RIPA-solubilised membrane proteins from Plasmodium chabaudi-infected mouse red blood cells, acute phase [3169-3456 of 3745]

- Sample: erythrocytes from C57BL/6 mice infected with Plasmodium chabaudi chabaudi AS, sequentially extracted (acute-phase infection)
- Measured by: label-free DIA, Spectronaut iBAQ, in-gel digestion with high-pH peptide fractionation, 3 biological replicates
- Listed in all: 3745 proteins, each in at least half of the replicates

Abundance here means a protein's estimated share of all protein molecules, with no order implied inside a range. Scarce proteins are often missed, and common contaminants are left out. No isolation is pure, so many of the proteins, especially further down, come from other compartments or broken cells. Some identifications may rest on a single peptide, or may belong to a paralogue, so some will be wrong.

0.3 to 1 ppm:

| Symbol | Accession | Protein name | Matched species |
| --- | --- | --- | --- |
| Abcd4 | O89016 | Lysosomal cobalamin transporter ABCD4 | Mus musculus |
| Abhd5 | Q9DBL9 | 1-acylglycerol-3-phosphate O-acyltransferase ABHD5 | Mus musculus |
| Acad11 | Q80XL6 | Acyl-CoA dehydrogenase family member 11 | Mus musculus |
| Acox3 | Q9EPL9 | Peroxisomal acyl-coenzyme A oxidase 3 | Mus musculus |
| Acp6 | Q8BP40 | Lysophosphatidic acid phosphatase type 6 | Mus musculus |
| Agfg1 | Q8K2K6 | Arf-GAP domain and FG repeat-containing protein 1 | Mus musculus |
| Alg6 | Q3TAE8 | Dolichyl pyrophosphate Man9GlcNAc2 alpha-1,3-glucosyltransferase | Mus musculus |
| Ankib1 | Q6ZPS6 | Ankyrin repeat and IBR domain-containing protein 1 | Mus musculus |
| Anxa3 | O35639 | Annexin A3 | Mus musculus |
| Ap3d1 | O54774 | AP-3 complex subunit delta-1 | Mus musculus |
| Arhgap18 | Q8K0Q5 | Rho GTPase-activating protein 18 | Mus musculus |
| Arrb1 | Q8BWG8 | Beta-arrestin-1 | Mus musculus |
| Arv1 | Q9D0U9 | Protein ARV1 | Mus musculus |
| Atg4d | Q8BGV9 | Cysteine protease ATG4D | Mus musculus |
| Atp13a3 | Q5XF89 | Polyamine-transporting ATPase 13A3 | Mus musculus |
| Bag5 | Q8CI32 | BAG family molecular chaperone regulator 5 | Mus musculus |
| Bmp2k | Q91Z96 | BMP-2-inducible protein kinase | Mus musculus |
| Brox | Q8K2Q7 | BRO1 domain-containing protein BROX | Mus musculus |
| Brsk2 | Q69Z98 | Serine/threonine-protein kinase BRSK2 | Mus musculus |
| Bscl2 | Q9Z2E9 | Seipin | Mus musculus |
| C1qc | Q02105 | Complement C1q subcomponent subunit C | Mus musculus |
| C2cd5 | Q7TPS5 | C2 domain-containing protein 5 | Mus musculus |
| C4b | P01029 | Complement C4-B | Mus musculus |
| Capg | P24452 | Macrophage-capping protein | Mus musculus |
| Carm1 | Q9WVG6 | Histone-arginine methyltransferase CARM1 | Mus musculus |
| Ccdc22 | Q9JIG7 | Coiled-coil domain-containing protein 22 | Mus musculus |
| Cd200 | O54901 | OX-2 membrane glycoprotein | Mus musculus |
| Cdk2 | P97377 | Cyclin-dependent kinase 2 | Mus musculus |
| Cdkal1 | Q91WE6 | Threonylcarbamoyladenosine tRNA methylthiotransferase | Mus musculus |
| Cops3 | O88543 | COP9 signalosome complex subunit 3 | Mus musculus |
| Cyfip1 | Q7TMB8 | Cytoplasmic FMR1-interacting protein 1 | Mus musculus |
| Dapk2 | Q8VDF3 | Death-associated protein kinase 2 | Mus musculus |
| Dcp1a | Q91YD3 | mRNA-decapping enzyme 1A | Mus musculus |
| Dhrsx | Q8VBZ0 | Polyprenol dehydrogenase | Mus musculus |
| Dnajb14 | Q149L6 | DnaJ homolog subfamily B member 14 | Mus musculus |
| Dock8 | Q8C147 | Dedicator of cytokinesis protein 8 | Mus musculus |
| Drg1 | P32233 | Developmentally-regulated GTP-binding protein 1 | Mus musculus |
| Drg2 | Q9QXB9 | Developmentally-regulated GTP-binding protein 2 | Mus musculus |
| Dtd1 | Q9DD18 | D-aminoacyl-tRNA deacylase 1 | Mus musculus |
| Dtx3l | Q3UIR3 | E3 ubiquitin-protein ligase DTX3L | Mus musculus |
| Ehhadh | Q9DBM2 | Peroxisomal bifunctional enzyme | Mus musculus |
| Eif2a | Q8BJW6 | Eukaryotic translation initiation factor 2A | Mus musculus |
| Eif3k | Q9DBZ5 | Eukaryotic translation initiation factor 3 subunit K | Mus musculus |
| Enpp1 | P06802 | Ectonucleotide pyrophosphatase/phosphodiesterase family member 1 | Mus musculus |
| Entpd4 | Q9DBT4 | Ectonucleoside triphosphate diphosphohydrolase 4 | Mus musculus |
| Eral1 | Q9CZU4 | GTPase Era, mitochondrial | Mus musculus |
| Ezr | P26040 | Ezrin | Mus musculus |
| F13a1 | Q8BH61 | Coagulation factor XIII A chain | Mus musculus |
| G3bp2 | P97379 | Ras GTPase-activating protein-binding protein 2 | Mus musculus |
| Get4 | Q9D1H7 | Golgi to ER traffic protein 4 homolog | Mus musculus |
| Gid8 | Q9D7M1 | Glucose-induced degradation protein 8 homolog | Mus musculus |
| Gipc1 | Q9Z0G0 | PDZ domain-containing protein GIPC1 | Mus musculus |
| Gsap | Q3TCV3 | Gamma-secretase-activating protein | Mus musculus |
| Gsdma | Q9EST1 | Gasdermin-A | Mus musculus |
| Gss | P51855 | Glutathione synthetase | Mus musculus |
| Gtpbp6 | Q3U6U5 | Putative GTP-binding protein 6 | Mus musculus |
| Gusb | P12265 | Beta-glucuronidase | Mus musculus |
| Hdhd3 | Q9CYW4 | Haloacid dehalogenase-like hydrolase domain-containing protein 3 | Mus musculus |
| Hebp1 | Q9R257 | Heme-binding protein 1 | Mus musculus |
| Herpud2 | Q9JJC9 | Homocysteine-responsive endoplasmic reticulum-resident ubiquitin-like domain member 2 protein | Mus musculus |
| Hnrnpa1 | P49312 | Heterogeneous nuclear ribonucleoprotein A1 | Mus musculus |
| Hs6st1 | Q9QYK5 | Heparan-sulfate 6-O-sulfotransferase 1 | Mus musculus |
| Hsd11b1 | P50172 | 11-beta-hydroxysteroid dehydrogenase 1 | Mus musculus |
| Hspa4l | P48722 | Heat shock 70 kDa protein 4L | Mus musculus |
| Hspbp1 | Q99P31 | Hsp70-binding protein 1 | Mus musculus |
| Hsph1 | Q61699 | Heat shock protein 105 kDa | Mus musculus |
| Impdh2 | P24547 | Inosine-5'-monophosphate dehydrogenase 2 | Mus musculus |
| Inpp5d | Q9ES52 | Phosphatidylinositol 3,4,5-trisphosphate 5-phosphatase 1 | Mus musculus |
| Ipo7 | Q9EPL8 | Importin-7 | Mus musculus |
| Iqgap1 | Q9JKF1 | Ras GTPase-activating-like protein IQGAP1 | Mus musculus |
| Itih4 | A6X935 | Inter alpha-trypsin inhibitor, heavy chain 4 | Mus musculus |
| Itsn1 | Q9Z0R4 | Intersectin-1 | Mus musculus |
| Kcnab2 | P62482 | Voltage-gated potassium channel subunit beta-2 | Mus musculus |
| Kif5b | Q61768 | Kinesin-1 heavy chain | Mus musculus |
| Kng1 | O08677 | Kininogen-1 | Mus musculus |
| Lcp1 | Q61233 | Plastin-2 | Mus musculus |
| Map2k1 | P31938 | Dual specificity mitogen-activated protein kinase kinase 1 | Mus musculus |
| Map3k19 | E9Q3S4 | Mitogen-activated protein kinase kinase kinase 19 | Mus musculus |
| Mcpt4 | P21812 | Mast cell protease 4 | Mus musculus |
| Mettl15 | Q9DCL4 | 12S rRNA N(4)-cytidine methyltransferase METTL15 | Mus musculus |
| Mkln1 | O89050 | Muskelin | Mus musculus |
| Mov10 | P23249 | Putative helicase MOV-10 | Mus musculus |
| Mto1 | Q923Z3 | 5-taurinomethyluridine-[tRNA] synthase subunit MTO1, mitochondrial | Mus musculus |
| Mtor | Q9JLN9 | Serine/threonine-protein kinase mTOR | Mus musculus |
| Mvb12b | Q6KAU4 | Multivesicular body subunit 12B | Mus musculus |
| Myadm | O35682 | Myeloid-associated differentiation marker | Mus musculus |
| Ndufs6 | P52503 | NADH dehydrogenase [ubiquinone] iron-sulfur protein 6, mitochondrial | Mus musculus |
| Nup93 | Q8BJ71 | Nuclear pore complex protein Nup93 | Mus musculus |
| Oasl1 | Q8VI94 | 2'-5'-oligoadenylate synthase-like protein 1 | Mus musculus |
| Osbpl11 | Q8CI95 | Oxysterol-binding protein-related protein 11 | Mus musculus |
| Osbpl9 | A2A8Z1 | Oxysterol-binding protein-related protein 9 | Mus musculus |
| Pbdc1 | Q9D0B6 | Protein PBDC1 | Mus musculus |
| Pbxip1 | Q3TVI8 | Pre-B-cell leukemia transcription factor-interacting protein 1 | Mus musculus |
| PCHAS_0105500 | PCHAS_0105500 | RNA-binding protein, putative | Plasmodium chabaudi |
| PCHAS_0105800 | PCHAS_0105800 | polypyrimidine tract-binding protein, putative | Plasmodium chabaudi |
| PCHAS_0109800 | PCHAS_0109800 | transcription elongation factor SPT5, putative | Plasmodium chabaudi |
| PCHAS_0112600 | PCHAS_0112600 | syntaxin-binding protein, putative | Plasmodium chabaudi |
| PCHAS_0200001 | PCHAS_0200001 | fam-a protein | Plasmodium chabaudi |
| PCHAS_0200400 | PCHAS_0200400 | eukaryotic translation initiation factor 4E, putative | Plasmodium chabaudi |
| PCHAS_0201500 | PCHAS_0201500 | phosphatidylinositol-4-phosphate 5-kinase, putative | Plasmodium chabaudi |
| PCHAS_0205000 | PCHAS_0205000 | asparagine and aspartate rich protein 2, putative | Plasmodium chabaudi |
| PCHAS_0209000 | PCHAS_0209000 | ubiquitin carboxyl-terminal hydrolase, putative | Plasmodium chabaudi |
| PCHAS_0209600 | PCHAS_0209600 | conserved protein, unknown function | Plasmodium chabaudi |
| PCHAS_0211900 | PCHAS_0211900 | ribosome biogenesis protein BRX1, putative | Plasmodium chabaudi |
| PCHAS_0213400 | PCHAS_0213400 | fam-a protein | Plasmodium chabaudi |
| PCHAS_0402000 | PCHAS_0402000 | serine/threonine protein kinase, putative | Plasmodium chabaudi |
| PCHAS_0402800 | PCHAS_0402800 | DNA-directed RNA polymerases I, II, and III subunit RPABC2, putative | Plasmodium chabaudi |
| PCHAS_0404900 | PCHAS_0404900 | protein dopey homolog, putative | Plasmodium chabaudi |
| PCHAS_0414100 | PCHAS_0414100 | conserved Plasmodium protein, unknown function | Plasmodium chabaudi |
| PCHAS_0416500 | PCHAS_0416500 | conserved Plasmodium protein, unknown function | Plasmodium chabaudi |
| PCHAS_0418200 | PCHAS_0418200 | AP-4 complex subunit epsilon, putative | Plasmodium chabaudi |
| PCHAS_0503300 | PCHAS_0503300 | eukaryotic translation initiation factor subunit eIF2A, putative | Plasmodium chabaudi |
| PCHAS_0506200 | PCHAS_0506200 | PHAX domain-containing protein, putative | Plasmodium chabaudi |
| PCHAS_0509500 | PCHAS_0509500 | ATP synthase mitochondrial F1 complex assembly factor 2, putative | Plasmodium chabaudi |
| PCHAS_0516600 | PCHAS_0516600 | conserved Plasmodium protein, unknown function | Plasmodium chabaudi |
| PCHAS_0521900 | PCHAS_0521900 | AP2 domain transcription factor, putative | Plasmodium chabaudi |
| PCHAS_0524200 | PCHAS_0524200 | conserved Plasmodium protein, unknown function | Plasmodium chabaudi |
| PCHAS_0600100 | PCHAS_0600100 | fam-a protein | Plasmodium chabaudi |
| PCHAS_0604200 | PCHAS_0604200 | major facilitator superfamily domain-containing protein, putative | Plasmodium chabaudi |
| PCHAS_0606300 | PCHAS_0606300 | high mobility group protein B3, putative | Plasmodium chabaudi |
| PCHAS_0610100 | PCHAS_0610100 | ABC transporter B family member 7, putative | Plasmodium chabaudi |
| PCHAS_0610900 | PCHAS_0610900 | conserved Plasmodium protein, unknown function | Plasmodium chabaudi |
| PCHAS_0615400 | PCHAS_0615400 | RNA-binding protein, putative | Plasmodium chabaudi |
| PCHAS_0620500 | PCHAS_0620500 | ATP-dependent DNA helicase DDX31, putative | Plasmodium chabaudi |
| PCHAS_0621800 | PCHAS_0621800 | U3 small nucleolar RNA-associated protein 7, putative | Plasmodium chabaudi |
| PCHAS_0625000 | PCHAS_0625000 | lysophospholipase, putative | Plasmodium chabaudi |
| PCHAS_0708100 | PCHAS_0708100 | conserved Plasmodium protein, unknown function | Plasmodium chabaudi |
| PCHAS_0710600 | PCHAS_0710600 | adrenodoxin reductase, putative | Plasmodium chabaudi |
| PCHAS_0717900 | PCHAS_0717900 | ribosomal protein L4, mitochondrial, putative | Plasmodium chabaudi |
| PCHAS_0718600 | PCHAS_0718600 | ATP-dependent RNA helicase DHX36, putative | Plasmodium chabaudi |
| PCHAS_0725100 | PCHAS_0725100 | structural maintenance of chromosomes protein 3, putative | Plasmodium chabaudi |
| PCHAS_0726700 | PCHAS_0726700 | GTP:AMP phosphotransferase, putative | Plasmodium chabaudi |
| PCHAS_0730600 | PCHAS_0730600 | conserved Plasmodium protein, unknown function | Plasmodium chabaudi |
| PCHAS_0731100 | PCHAS_0731100 | fam-a protein | Plasmodium chabaudi |
| PCHAS_0814600 | PCHAS_0814600 | conserved protein, unknown function | Plasmodium chabaudi |
| PCHAS_0816500 | PCHAS_0816500 | ribonuclease H2 subunit C, putative | Plasmodium chabaudi |
| PCHAS_0821900 | PCHAS_0821900 | CRAL/TRIO domain-containing protein, putative | Plasmodium chabaudi |
| PCHAS_0832200 | PCHAS_0832200 | nucleolar protein Nop52, putative | Plasmodium chabaudi |
| PCHAS_0901000 | PCHAS_0901000 | actin-like protein, putative | Plasmodium chabaudi |
| PCHAS_0901200 | PCHAS_0901200 | CCR4-NOT transcription complex subunit 1, putative | Plasmodium chabaudi |
| PCHAS_0903600 | PCHAS_0903600 | conserved Plasmodium protein, unknown function | Plasmodium chabaudi |
| PCHAS_0904600 | PCHAS_0904600 | conserved protein, unknown function | Plasmodium chabaudi |
| PCHAS_0906500 | PCHAS_0906500 | essential nuclear protein 1, putative | Plasmodium chabaudi |
| PCHAS_0906800 | PCHAS_0906800 | conserved Plasmodium protein, unknown function | Plasmodium chabaudi |
| PCHAS_0911300 | PCHAS_0911300 | cyclin-dependent-like kinase CLK3, putative | Plasmodium chabaudi |
| PCHAS_0916000 | PCHAS_0916000 | protein transport protein SEC16, putative | Plasmodium chabaudi |
| PCHAS_0918400 | PCHAS_0918400 | conserved Plasmodium protein, unknown function | Plasmodium chabaudi |
| PCHAS_0931400 | PCHAS_0931400 | RNA (uracil-5-)methyltransferase, putative | Plasmodium chabaudi |
| PCHAS_0933500 | PCHAS_0933500 | HECT-like E3 ubiquitin ligase, putative | Plasmodium chabaudi |
| PCHAS_1000800 | PCHAS_1000800 | fam-a protein | Plasmodium chabaudi |
| PCHAS_1000900 | PCHAS_1000900 | lysophospholipase, putative | Plasmodium chabaudi |
| PCHAS_1003600 | PCHAS_1003600 | ATP-dependent RNA helicase DDX51, putative | Plasmodium chabaudi |
| PCHAS_1008000 | PCHAS_1008000 | NAD(P)-binding protein, putative | Plasmodium chabaudi |
| PCHAS_1010000 | PCHAS_1010000 | ataxin-2 like protein, putative | Plasmodium chabaudi |
| PCHAS_1012300 | PCHAS_1012300 | PHD finger protein PHD2, putative | Plasmodium chabaudi |
| PCHAS_1013200 | PCHAS_1013200 | RNA methyltransferase, putative | Plasmodium chabaudi |
| PCHAS_1017200 | PCHAS_1017200 | major facilitator superfamily domain-containing protein, putative | Plasmodium chabaudi |
| PCHAS_1021200 | PCHAS_1021200 | nucleolar GTP-binding protein 2, putative | Plasmodium chabaudi |
| PCHAS_1023800 | PCHAS_1023800 | myosin-specific chaperone UNC, putative | Plasmodium chabaudi |
| PCHAS_1027700 | PCHAS_1027700 | ribosomal RNA small subunit methyltransferase A1, putative | Plasmodium chabaudi |
| PCHAS_1037100 | PCHAS_1037100 | RNA-binding protein, putative | Plasmodium chabaudi |
| PCHAS_1101500 | PCHAS_1101500 | vacuolar protein sorting-associated protein 11, putative | Plasmodium chabaudi |
| PCHAS_1103700 | PCHAS_1103700 | ATP-dependent helicase, putative | Plasmodium chabaudi |
| PCHAS_1104000 | PCHAS_1104000 | centrosomal protein CEP120, putative | Plasmodium chabaudi |
| PCHAS_1104800 | PCHAS_1104800 | DNA mismatch repair protein MSH6, putative | Plasmodium chabaudi |
| PCHAS_1105200 | PCHAS_1105200 | mediator of RNA polymerase II transcription subunit 11, putative | Plasmodium chabaudi |
| PCHAS_1106100 | PCHAS_1106100 | transcription factor 25, putative | Plasmodium chabaudi |
| PCHAS_1109200 | PCHAS_1109200 | conserved protein, unknown function | Plasmodium chabaudi |
| PCHAS_1114100 | PCHAS_1114100 | conserved Plasmodium protein, unknown function | Plasmodium chabaudi |
| PCHAS_1116200 | PCHAS_1116200 | AP-2 complex subunit alpha, putative | Plasmodium chabaudi |
| PCHAS_1119400 | PCHAS_1119400 | DnaJ protein, putative | Plasmodium chabaudi |
| PCHAS_1120600 | PCHAS_1120600 | radical SAM protein, putative | Plasmodium chabaudi |
| PCHAS_1126400 | PCHAS_1126400 | eukaryotic translation initiation factor 2-alpha kinase, putative | Plasmodium chabaudi |
| PCHAS_1129200 | PCHAS_1129200 | ATP-dependent RNA helicase HAS1, putative | Plasmodium chabaudi |
| PCHAS_1130700 | PCHAS_1130700 | 60S ribosomal protein L7-2, putative | Plasmodium chabaudi |
| PCHAS_1131500 | PCHAS_1131500 | NLI interacting factor-like phosphatase, putative | Plasmodium chabaudi |
| PCHAS_1133700 | PCHAS_1133700 | pyrroline-5-carboxylate reductase, putative | Plasmodium chabaudi |
| PCHAS_1133800 | PCHAS_1133800 | patatin-like phospholipase, putative | Plasmodium chabaudi |
| PCHAS_1203300 | PCHAS_1203300 | E3 ubiquitin-protein ligase, putative | Plasmodium chabaudi |
| PCHAS_1206900 | PCHAS_1206900 | histone deacetylase 2, putative | Plasmodium chabaudi |
| PCHAS_1217300 | PCHAS_1217300 | cyclic amine resistance locus protein, putative | Plasmodium chabaudi |
| PCHAS_1217700 | PCHAS_1217700 | peptidase, putative | Plasmodium chabaudi |
| PCHAS_1230300 | PCHAS_1230300 | conserved Plasmodium protein, unknown function | Plasmodium chabaudi |
| PCHAS_1231400 | PCHAS_1231400 | pyridoxal kinase, putative | Plasmodium chabaudi |
| PCHAS_1232100 | PCHAS_1232100 | ubiquitin carboxyl-terminal hydrolase 2, putative | Plasmodium chabaudi |
| PCHAS_1235000 | PCHAS_1235000 | zinc finger protein, putative | Plasmodium chabaudi |
| PCHAS_1235500 | PCHAS_1235500 | protein phosphatase PPM9, putative | Plasmodium chabaudi |
| PCHAS_1241700 | PCHAS_1241700 | conserved Plasmodium protein, unknown function | Plasmodium chabaudi |
| PCHAS_1309900 | PCHAS_1309900 | conserved Plasmodium protein, unknown function | Plasmodium chabaudi |
| PCHAS_1310000 | PCHAS_1310000 | Sec7 domain-containing protein ARFGEF, putative | Plasmodium chabaudi |
| PCHAS_1314300 | PCHAS_1314300 | conserved protein, unknown function | Plasmodium chabaudi |
| PCHAS_1315100 | PCHAS_1315100 | U3 small nucleolar RNA-associated protein 12, putative | Plasmodium chabaudi |
| PCHAS_1325300 | PCHAS_1325300 | alpha/beta hydrolase, putative | Plasmodium chabaudi |
| PCHAS_1326500 | PCHAS_1326500 | conserved Plasmodium protein, unknown function | Plasmodium chabaudi |
| PCHAS_1338400 | PCHAS_1338400 | RAP protein, putative | Plasmodium chabaudi |
| PCHAS_1339100 | PCHAS_1339100 | RAP protein, putative | Plasmodium chabaudi |
| PCHAS_1349900 | PCHAS_1349900 | DnaJ protein, putative | Plasmodium chabaudi |
| PCHAS_1350700 | PCHAS_1350700 | conserved Plasmodium protein, unknown function | Plasmodium chabaudi |
| PCHAS_1351900 | PCHAS_1351900 | SAM-dependent RNA methyltransferase, putative | Plasmodium chabaudi |
| PCHAS_1358300 | PCHAS_1358300 | nucleolar complex protein 2, putative | Plasmodium chabaudi |
| PCHAS_1360300 | PCHAS_1360300 | myosin A, putative | Plasmodium chabaudi |
| PCHAS_1360900 | PCHAS_1360900 | CDT1-like protein, putative | Plasmodium chabaudi |
| PCHAS_1363300 | PCHAS_1363300 | conserved Plasmodium protein, unknown function | Plasmodium chabaudi |
| PCHAS_1364000 | PCHAS_1364000 | conserved Plasmodium protein, unknown function | Plasmodium chabaudi |
| PCHAS_1365300 | PCHAS_1365300 | conserved Plasmodium protein, unknown function | Plasmodium chabaudi |
| PCHAS_1367200 | PCHAS_1367200 | GPN-loop GTPase, putative | Plasmodium chabaudi |
| PCHAS_1369500 | PCHAS_1369500 | U3 small nucleolar RNA-associated protein 15, putative | Plasmodium chabaudi |
| PCHAS_1405700 | PCHAS_1405700 | translational activator GCN1, putative | Plasmodium chabaudi |
| PCHAS_1408100 | PCHAS_1408100 | TOM1-like protein, putative | Plasmodium chabaudi |
| PCHAS_1409300 | PCHAS_1409300 | mRNA-decapping enzyme 2, putative | Plasmodium chabaudi |
| PCHAS_1414300 | PCHAS_1414300 | conserved protein, unknown function | Plasmodium chabaudi |
| PCHAS_1424100 | PCHAS_1424100 | FAD-dependent monooxygenase, putative | Plasmodium chabaudi |
| PCHAS_1428000 | PCHAS_1428000 | CCR4-associated factor 1, putative | Plasmodium chabaudi |
| PCHAS_1430200 | PCHAS_1430200 | tetratricopeptide repeat protein, putative | Plasmodium chabaudi |
| PCHAS_1431600 | PCHAS_1431600 | W2 domain-containing protein, putative | Plasmodium chabaudi |
| PCHAS_1432800 | PCHAS_1432800 | SUN domain-containing protein, putative | Plasmodium chabaudi |
| PCHAS_1440200 | PCHAS_1440200 | DNA gyrase subunit A, putative | Plasmodium chabaudi |
| PCHAS_1441300 | PCHAS_1441300 | WD repeat-containing protein, putative | Plasmodium chabaudi |
| PCHAS_1444500 | PCHAS_1444500 | protein KIC2, putative | Plasmodium chabaudi |
| PCHAS_1444700 | PCHAS_1444700 | elongator complex protein 3, putative | Plasmodium chabaudi |
| PCHAS_1451500 | PCHAS_1451500 | protein TOC75, putative | Plasmodium chabaudi |
| PCHAS_1452400 | PCHAS_1452400 | N6-adenosine-methyltransferase, putative | Plasmodium chabaudi |
| PCHAS_1456300 | PCHAS_1456300 | DNA gyrase subunit B, putative | Plasmodium chabaudi |
| PCHAS_1456900 | PCHAS_1456900 | conserved Plasmodium protein, unknown function | Plasmodium chabaudi |
| PCHAS_1457600 | PCHAS_1457600 | tetratricopeptide repeat protein, putative | Plasmodium chabaudi |
| PCHAS_1462100 | PCHAS_1462100 | conserved Plasmodium protein, unknown function | Plasmodium chabaudi |
| PCHAS_1466600 | PCHAS_1466600 | conserved Plasmodium protein, unknown function | Plasmodium chabaudi |
| Pelo | Q80X73 | Protein pelota homolog | Mus musculus |
| Pfkl | P12382 | ATP-dependent 6-phosphofructokinase, liver type | Mus musculus |
| Pkmyt1 | Q9ESG9 | Membrane-associated tyrosine- and threonine-specific cdc2-inhibitory kinase | Mus musculus |
| Plaa | P27612 | Phospholipase A-2-activating protein | Mus musculus |
| Plcl2 | Q8K394 | Inactive phospholipase C-like protein 2 | Mus musculus |
| Plg | P20918 | Plasminogen | Mus musculus |
| Plvap | Q91VC4 | Plasmalemma vesicle-associated protein | Mus musculus |
| Ppp1r12a | Q9DBR7 | Protein phosphatase 1 regulatory subunit 12A | Mus musculus |
| Ppp1r9b | Q6R891 | Neurabin-2 | Mus musculus |
| Prkar1a | Q9DBC7 | cAMP-dependent protein kinase type I-alpha regulatory subunit | Mus musculus |
| Prorp | Q8JZY4 | Mitochondrial ribonuclease P catalytic subunit | Mus musculus |
| Ptdss1 | Q99LH2 | Phosphatidylserine synthase 1 | Mus musculus |
| Pygm | Q9WUB3 | Glycogen phosphorylase, muscle form | Mus musculus |
| Qtrt1 | Q9JMA2 | Queuine tRNA-ribosyltransferase catalytic subunit 1 | Mus musculus |
| Rcc1l | Q9CYF5 | RCC1-like G exchanging factor-like protein | Mus musculus |
| Ric8a | Q3TIR3 | Chaperone Ric-8A | Mus musculus |
| Rnf126 | Q91YL2 | E3 ubiquitin-protein ligase RNF126 | Mus musculus |
| Rnf213 | E9Q555 | E3 ubiquitin-protein ligase RNF213 | Mus musculus |
| Rrm1 | P07742 | Ribonucleoside-diphosphate reductase large subunit | Mus musculus |
| Rufy1 | Q8BIJ7 | RUN and FYVE domain-containing protein 1 | Mus musculus |
| Scp2 | P32020 | Sterol carrier protein 2 | Mus musculus |
| Serpinf2 | Q61247 | Alpha-2-antiplasmin | Mus musculus |
| Serpinh1 | P19324 | Serpin H1 | Mus musculus |
| Sfpq | Q8VIJ6 | Splicing factor, proline- and glutamine-rich | Mus musculus |
| Sh3glb2 | Q8R3V5 | Endophilin-B2 | Mus musculus |
| Slc12a9 | Q99MR3 | Solute carrier family 12 member 9 | Mus musculus |
| Slc17a5 | Q8BN82 | Sialin | Mus musculus |
| Slc24a3 | Q99PD7 | Sodium/potassium/calcium exchanger 3 | Mus musculus |
| Slc25a19 | Q9DAM5 | Mitochondrial thiamine pyrophosphate carrier | Mus musculus |
| Slc29a3 | Q99P65 | Equilibrative nucleoside transporter 3 | Mus musculus |
| Slc2a8 | Q9JIF3 | Solute carrier family 2, facilitated glucose transporter member 8 | Mus musculus |
| Slc2a9 | Q3T9X0 | Solute carrier family 2, facilitated glucose transporter member 9 | Mus musculus |
| Slc45a4 | Q0P5V9 | Solute carrier family 45 member 4 | Mus musculus |
| Slc4a7 | Q8BTY2 | Sodium bicarbonate cotransporter 3 | Mus musculus |
| Snx14 | Q8BHY8 | Sorting nexin-14 | Mus musculus |
| Snx19 | Q6P4T1 | Sorting nexin-19 | Mus musculus |
| Snx2 | Q9CWK8 | Sorting nexin-2 | Mus musculus |
| Snx25 | Q3ZT31 | Sorting nexin-25 | Mus musculus |
| Srp54 | P14576 | Signal recognition particle subunit SRP54 | Mus musculus |
| Srsf1 | Q6PDM2 | Serine/arginine-rich splicing factor 1 | Mus musculus |
| Tars3 | Q8BLY2 | Threonine--tRNA ligase 2, cytoplasmic | Mus musculus |
| Tdrkh | Q80VL1 | Tudor and KH domain-containing protein | Mus musculus |
| Thbd | P15306 | Thrombomodulin | Mus musculus |
| Thnsl1 | Q8BH55 | Threonine synthase-like 1 | Mus musculus |
| Tmem231 | Q3U284 | Transmembrane protein 231 | Mus musculus |
| Tmem63b | Q3TWI9 | Mechanosensitive cation channel TMEM63B | Mus musculus |
| Tnik | P83510 | Traf2 and NCK-interacting protein kinase | Mus musculus |
| Tyms | P07607 | Thymidylate synthase | Mus musculus |
| Ubash3b | Q8BGG7 | Ubiquitin-associated and SH3 domain-containing protein B | Mus musculus |
| Ubn2 | Q80WC1 | Ubinuclein-2 | Mus musculus |
| Ugt1a7 | Q6ZQM8 | UDP-glucuronosyltransferase 1A7 | Mus musculus |
| Upf1 | Q9EPU0 | Regulator of nonsense transcripts 1 | Mus musculus |
| Usp10 | P52479 | Ubiquitin carboxyl-terminal hydrolase 10 | Mus musculus |
| Usp4 | P35123 | Ubiquitin carboxyl-terminal hydrolase 4 | Mus musculus |
| Uxs1 | Q91XL3 | UDP-glucuronic acid decarboxylase 1 | Mus musculus |
| Vps28 | Q9D1C8 | Vacuolar protein sorting-associated protein 28 homolog | Mus musculus |
| Vps29 | Q9QZ88 | Vacuolar protein sorting-associated protein 29 | Mus musculus |
| Wars1 | P32921 | Tryptophan--tRNA ligase, cytoplasmic | Mus musculus |
| Wnk1 | P83741 | Serine/threonine-protein kinase WNK1 | Mus musculus |
| Xpo1 | Q6P5F9 | Exportin-1 | Mus musculus |
| Zdhhc21 | Q9D270 | Palmitoyltransferase ZDHHC21 | Mus musculus |